**KAP68 co-immunoprecipitation from digitonin-enriched organelles of Trypanosoma brucei procyclic cells**

KAP68 is a kinetoplast-associated protein that sits at the interface between the tripartite attachment complex (TAC) and the mitochondrial genome (kDNA) of Trypanosoma brucei. The TAC physically links the kDNA disc to the flagellar basal body so that the single mitochondrial genome is divided faithfully between daughter cells. Here, KAP68 carrying a C-terminal epitope tag was immunoprecipitated from sonicated, digitonin-enriched organelle fractions of procyclic cells. Untagged wild-type cells processed the same way serve as the background control.

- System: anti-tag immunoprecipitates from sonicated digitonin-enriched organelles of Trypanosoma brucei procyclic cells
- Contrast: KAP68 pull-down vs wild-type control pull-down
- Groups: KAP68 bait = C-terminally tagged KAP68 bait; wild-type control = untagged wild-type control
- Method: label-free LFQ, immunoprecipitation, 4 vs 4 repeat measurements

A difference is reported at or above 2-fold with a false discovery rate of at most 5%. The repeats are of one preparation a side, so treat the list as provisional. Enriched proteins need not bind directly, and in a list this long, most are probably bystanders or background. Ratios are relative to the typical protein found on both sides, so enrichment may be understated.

Of 1773 proteins tested, 129 were enriched.

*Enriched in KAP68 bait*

| gene or accession | description | fold change | same direction in |
| --- | --- | --- | --- |
| Tb927.11.9170 | DNA topoisomerase III, putative | 68x | 4/4 |
| Tb927.10.1900 | DNA topoisomerase IA, putative | 19x | 4/4 |
| Tb927.10.6290 | ATP-dependent DEAD/H RNA helicase, putative | 12x | 4/4 |
| Tb927.3.5420 | protein transport protein Sec24 (SEC24.2) | 12x | 4/4 |
| Tb927.10.5830 | hypothetical protein, conserved | 11x | 4/4 |
| Tb927.8.8180 | mitochondrial RNA binding complex 1 subunit (MRB8180) | 5.5x | 4/4 |
| Tb927.10.1450 | hypothetical protein, conserved | 5.1x | 4/4 |
| Tb927.6.2230 | RGG protein | 5x | 4/4 |
| Tb927.6.2100 | 40S ribosomal protein S30, putative | 4.9x | 4/4 |
| Tb927.11.15640 | mitochondrial RNA binding complex 1 subunit,NUDIX hydrolase, conserved | 4.8x | 4/4 |
| Tb11.v5.0643 | dual specificity protein phosphatase, putative | 4.8x | 4/4 |
| Tb927.3.2050 | hypothetical protein, conserved | 4.7x | 4/4 |
| Tb927.2.1120 | retrotransposon hot spot protein (RHS, pseudogene), putative,retrotransposon hot spot protein 4 (RHS4), point mutation | 4.6x | 4/4 |
| Tb927.4.4940 | hypothetical protein, conserved | 4.4x | 4/4 |
| Tb927.4.4160 | mitochondrial RNA binding protein (MRB4160) | 4.2x | 4/4 |
| Tb927.10.10830 |  | 3.9x | 4/4 |
| Tb927.6.4440 | hypothetical protein, conserved | 3.9x | 4/4 |
| Tb927.3.1820 | mitochondrial RNA binding complex 1 subunit (MRB1820) | 3.8x | 4/4 |
| Tb927.10.1490 | hypothetical protein, conserved | 3.8x | 4/4 |
| Tb927.3.620 | ATP-dependent DEAD/H RNA helicase, putative | 3.8x | 4/4 |
| Tb927.2.3880 | heterogeneous nuclear ribonucleoprotein H/F, putative (HNRNPH) | 3.8x | 4/4 |
| Tb927.8.750 | nucleolar RNA-binding protein, putative | 3.7x | 4/4 |
| Tb11.0890 | epsinR | 3.6x | 4/4 |
| Tb927.7.880 | RNA-binding protein, putative (RPB25) | 3.5x | 4/4 |
| Tb927.9.9060 | Lsm12 protein, putative | 3.5x | 4/4 |
| TB927.1.2600 | pumilio/PUF RNA binding protein 9 (PUF9) | 3.4x | 4/4 |
| Tb927.8.7260 | kinetoplast-associated protein, putative | 3.3x | 4/4 |
| Tb927.3.4260 | hypothetical protein, conserved | 3.3x | 4/4 |
| Tb927.3.1910 | hypothetical protein, conserved | 3.1x | 4/4 |
| Tb927.2.6070 | mitochondrial RNA binding complex 1 subunit (MRB6070) | 3x | 4/4 |
| Tb927.10.9920 | hypothetical protein, conserved | 3x | 4/4 |
| Tb927.8.8170 | mitochondrial RNA binding protein 1, putative (MRB8170) | 3x | 4/4 |
| ZC3H20 | RNA-binding protein ZC3H20 | 3x | 4/4 |
| Tb927.10.14550 | ATP-dependent DEAD/H RNA helicase, putative | 3x | 4/4 |
| Tb927.2.4650 | hypothetical protein, conserved | 2.9x | 3/3 |
| Tb927.11.6440 | hypothetical protein, conserved | 2.9x | 4/4 |
| Tb927.5.3050 | poly(ADP-ribose) polymerase, putative | 2.9x | 4/4 |
| Tb927.8.6440 | RNA-binding protein, putative (RPB20) | 2.9x | 4/4 |
| Tb927.4.470 | snoRNP protein GAR1, putative | 2.8x | 4/4 |
| Tb927.8.2550 | mitochondrial DNA primase (PRI1) | 2.8x | 4/4 |
| ZCH321 | RNA-binding protein ZCH321 | 2.8x | 4/4 |
| Tb927.11.9210 | hypothetical protein, conserved | 2.7x | 4/4 |
| Tb927.4.4970 | myosin heavy chain kinase A, putative | 2.7x | 3/3 |
| Tb927.2.6100 | hypothetical protein, conserved | 2.7x | 3/3 |
| Tb927.11.550 | hypothetical protein SCD6.10 | 2.7x | 4/4 |
| Tb927.7.3270 | hypothetical protein, conserved | 2.7x | 4/4 |
| Tb927.5.1080 | RNA-binding protein, putative (RBP22) | 2.7x | 4/4 |
| Tb927.11.11300 | hypothetical protein, conserved | 2.7x | 2/2 |
| Tb927.7.7320 | hypothetical protein, conserved | 2.6x | 3/3 |
| Tb927.8.3660 | protein transport protein SEC23 (SEC23.1) | 2.6x | 4/4 |
| Tb927.10.13800 | hypothetical protein, conserved | 2.6x | 4/4 |
| Tb927.9.14220 | metacaspase 5, putative (MCA5) | 2.6x | 4/4 |
| Tb927.8.1720 | phosphatidylglycerophosphate synthase, putative | 2.6x | 2/2 |
| Tb927.10.3990 |  | 2.6x | 4/4 |
| Tb927.11.2110 | hypothetical protein, conserved | 2.6x | 3/3 |
| Tb927.11.2910 | phosphoglycerate mutase, putative (iPGAM) | 2.6x | 3/3 |
| Tb927.10.6630 | ATP-dependent DEAD/H RNA helicase HEL64, putative (HEL64) | 2.6x | 4/4 |
| Tb927.6.2550 | RNA-binding protein, putative (TRRM2) | 2.6x | 4/4 |
| Tb927.11.3850 | AMP deaminase, putative | 2.6x | 4/4 |
| Tb927.10.8890 | kinetoplast DNA-associated protein, putative | 2.6x | 4/4 |
| Tb927.9.8740 | RNA-binding protein (DRBD3) | 2.5x | 4/4 |
| Tb927.11.850 | protein kinase, putative | 2.5x | 4/4 |
| TB927.1.1720 | PPIase cyclophilin-type domain-containing protein | 2.5x | 4/4 |
| MKT1 | Post-transcriptional regulator MKT1 | 2.5x | 4/4 |
| PBP1 | PAB1-binding protein 1 | 2.5x | 4/4 |
| Tb927.11.16840.1 | unspecified product | 2.5x | 4/4 |
| Tb927.6.2710 | hypothetical protein, conserved | 2.5x | 4/4 |
| TB927.1.670 | Uncharacterized protein | 2.5x | 4/4 |
| Tb927.8.2000 | cyclophilin, putative (NCP1) | 2.5x | 4/4 |
| Tb927.11.14090 | hypothetical protein, conserved | 2.5x | 4/4 |
| Tb927.7.2720 | hypothetical protein, conserved | 2.5x | 2/2 |
| Tb927.9.9450 | zinc finger protein family member, putative (ZC3H28) | 2.4x | 4/4 |
| Tb11.v5.0807 | ribonuclease, putative | 2.4x | 4/4 |
| Tb927.5.4420 | nucleolar RNA helicase II, putative,nucleolar RNA helicase Gu, putative | 2.4x | 4/4 |
| Tb927.7.5920 | mercaptopyruvate sulfurtransferase, putative (MST) | 2.4x | 4/4 |
| Tb927.8.1510 | ATP-dependent DEAD/H RNA helicase, putative | 2.4x | 4/4 |
| Tb927.11.510 | RNA-binding protein, UBP2 (UBP2) | 2.4x | 4/4 |
| Tb927.9.9000 | isopentenyl-diphosphate delta-isomerase (type II), putative | 2.4x | 4/4 |
| Tb927.10.7670 | hypothetical protein, conserved | 2.4x | 4/4 |
| Tb927.6.4530 | RNA-binding protein, putative (RBP17) | 2.4x | 4/4 |
| Tb927.9.9580 | tubulin tyrosine ligase protein, putative | 2.4x | 4/4 |
| Tb927.11.4810 | hypothetical protein, conserved | 2.4x | 4/4 |
| Tb927.11.8870 | mitochondrial DEAD box protein,KREH1 (KREH1) | 2.3x | 4/4 |
| Tb927.5.3940 | helicase, putative | 2.3x | 4/4 |
| Tb927.11.7600 | hypothetical protein, conserved | 2.3x | 4/4 |
| Tb927.11.12920 | hypothetical protein, conserved | 2.3x | 4/4 |
| Tb927.6.1960 | glycosyltransferase family 28 protein, putative | 2.3x | 4/4 |
| Tb927.5.2080 | guanosine monophosphate reductase, putative | 2.3x | 4/4 |
| Tb927.5.3330 | hypothetical protein, conserved | 2.3x | 4/4 |
| Tb11.v5.0489 | retrotransposon hot spot (RHS) protein, putative | 2.3x | 4/4 |
| Tb927.3.3100 | peptidyl-prolyl cis-trans isomerase NIMA-interacting 4, putative | 2.3x | 4/4 |
| Tb927.3.4850 | enoyl-CoA hydratase, mitochondrial precursor, putative | 2.3x | 4/4 |
| Tb927.10.3570 |  | 2.3x | 4/4 |
| Tb927.11.16550 | zinc finger protein family member, putative (ZC3H46) | 2.2x | 4/4 |
| Tb927.9.13990 | RNA-binding protein, putative (DRBD2) | 2.2x | 4/4 |
| Tb927.7.1600 | C-1-tetrahydrofolate synthase, cytoplasmic, putative | 2.2x | 3/3 |
| Tb927.9.12630 | glycerol kinase, glycosomal (glk1) | 2.2x | 4/4 |
| Tb927.11.13970 | Pab1p-dependent poly(A) ribonuclease subunit, putative | 2.2x | 4/4 |
| Tb927.7.2700 | NADH-cytochrome b5 reductase, putative (B5R) | 2.2x | 4/4 |
| Tb927.8.2820 | hypothetical protein, conserved | 2.2x | 4/4 |
| Tb927.10.7500 | fibrillarin (NOP1) | 2.2x | 4/4 |
| Tb927.3.1590 | mitochondrial RNA binding complex 1 subunit (MRB1590) | 2.2x | 4/4 |
| Tb927.11.14100 |  | 2.2x | 4/4 |
| Tb927.7.5110 | hypothetical protein, conserved | 2.2x | 4/4 |
| Tb927.10.6260 | ATP-dependent DEAD/H RNA helicase, putative | 2.1x | 4/4 |
| Tb927.11.1550 | hypothetical protein, conserved | 2.1x | 4/4 |
| Tb927.11.15460 | ATP-dependent DEAD/H RNA helicase, putative | 2.1x | 4/4 |
| Tb927.11.2470 | aminopeptidase, putative,metallo-peptidase, Clan MF, Family M17 | 2.1x | 4/4 |
| Tb927.11.2370 | hypothetical protein, conserved | 2.1x | 4/4 |
| Tb927.7.2570 | guide RNA associated protein, GAP2 | 2.1x | 4/4 |
| Tb927.11.13930 | U3 small nucleolar ribonucleoprotein protein IMP3, putative | 2.1x | 4/4 |
| Tb927.10.4990 | cell division related protein kinase 2, putative,CDC2-related protein kinase (CRK3) | 2.1x | 2/2 |
| Tb927.8.4660 | hypothetical protein, conserved | 2.1x | 4/4 |
| Tb927.11.15140 | hypothetical protein, conserved | 2.1x | 3/3 |
| Tb927.10.1430 | hypothetical protein, conserved | 2x | 2/2 |
| Tb927.6.2490 | hypothetical protein, conserved | 2x | 4/4 |
| Tb927.3.4990 | oxidoreductase, putative | 2x | 4/4 |
| Tb927.7.320 | hypothetical protein, conserved (TbRBP8) | 2x | 4/4 |
| Tb927.8.7390 | protein phosphatase 1,PP1 | 2x | 4/4 |
| Tb927.10.6810 | guanylate kinase, putative | 2x | 4/4 |
| Tb927.5.3810 | orotidine-5-phosphate decarboxylase/orotate phosphoribosyltransferase, putative,OMPDCase-OPRTase, putative | 2x | 4/4 |
| Tb927.11.13600 | hypothetical protein, conserved | 2x | 4/4 |
| Tb927.8.6900 | hypothetical protein, conserved | 2x | 4/4 |
| Tb927.9.10690 | hypothetical protein, conserved | 2x | 4/4 |
| Tb927.2.3800 | guide RNA associated protein, GAP1,MRB1-associated protein | 2x | 4/4 |

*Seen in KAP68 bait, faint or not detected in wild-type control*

| id | protein | replicates detected |
| --- | --- | --- |
| Tb927.11.16120 | hypothetical protein, conserved | 4/4 |
| Tb927.9.5020 | hypothetical protein, conserved | 4/4 |
| Tb927.8.3020 | hypothetical protein, conserved | 4/4 |
| Tb927.7.6610 | hypothetical protein, conserved | 4/4 |

The strongest enrichments are two DNA topoisomerases, type III and type IA, together with several mitochondrial RNA binding complex 1 subunits, RNA helicases and other RNA-binding proteins. This fits a bait that sits on or near the kDNA and its associated RNA machinery. Because the organelles were sonicated, some of these partners may be bridged by DNA or RNA rather than bound directly, and a few membrane trafficking proteins such as Sec24 and epsinR may be nonspecific carry-over. The four replicates per group are technical repeats rather than independent biological samples, so the enrichments should be read with that in mind.